Title: Caenorhabditis elegans cep-1 (Transcription factor cep-1)

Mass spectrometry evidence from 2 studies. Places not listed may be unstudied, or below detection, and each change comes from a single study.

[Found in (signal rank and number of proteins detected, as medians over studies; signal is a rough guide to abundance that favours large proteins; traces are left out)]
- L4 larva | #3700 of 6000 (1 study)

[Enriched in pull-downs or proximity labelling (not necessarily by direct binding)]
- DAF-16::TurboID pull-down vs control line pull-down, wild-type background [streptavidin pull-downs of biotinylated proteins from whole Caenorhabditis elegans animals]: 22x (n=3)
- DAF-16::TurboID pull-down in daf-2(e1370) vs control line pull-down [streptavidin pull-downs of biotinylated proteins from whole Caenorhabditis elegans animals]: 76x (n=3)